Chlamydomonas reinhardtii CHLRE_03g192350v5 (Kelch repeat protein)

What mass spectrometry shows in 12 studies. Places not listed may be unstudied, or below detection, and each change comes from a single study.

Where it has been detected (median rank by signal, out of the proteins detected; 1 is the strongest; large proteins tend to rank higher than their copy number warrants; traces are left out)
- cultured cells	#1100 of 2800 (10 studies, middle half 1100 to 1700)

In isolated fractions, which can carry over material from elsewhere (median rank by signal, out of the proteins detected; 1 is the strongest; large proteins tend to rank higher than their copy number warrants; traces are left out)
- thylakoids, BN-PAGE gel region	#32 of 820 (1 study)
- cultured cells, extracellular vesicles	#300 of 1400 (1 study)

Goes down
- raif1 mutant vs wild type — Chlamydomonas reinhardtii cells grown in TAP medium in the dark — 3.1x (n=2)